== Polyketide biosynthesis cytochrome P450 PksS (pksS), Bacillus subtilis [O31785] ==

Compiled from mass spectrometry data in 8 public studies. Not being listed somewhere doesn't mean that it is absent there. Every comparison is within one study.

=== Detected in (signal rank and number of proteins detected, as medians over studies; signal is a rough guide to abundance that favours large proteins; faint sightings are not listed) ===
- pellicle biofilm [#660 of 2500 (1 study)]
- cultured cells [#630 of 1600 (5 studies, 340 to 850)]

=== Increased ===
- Bacillus subtilis PY79 wild-type cells; 3% ethanol (60 min) vs untreated: 3.2× (n=3)
- Bacillus subtilis 168 cells grown in LB; transition phase vs late exponential phase, wild type: 2.4× (n=4)

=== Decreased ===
- Bacillus subtilis 168 cells grown in LB; ymcA deletion vs wild type, late exponential phase: 1.7× (n=4)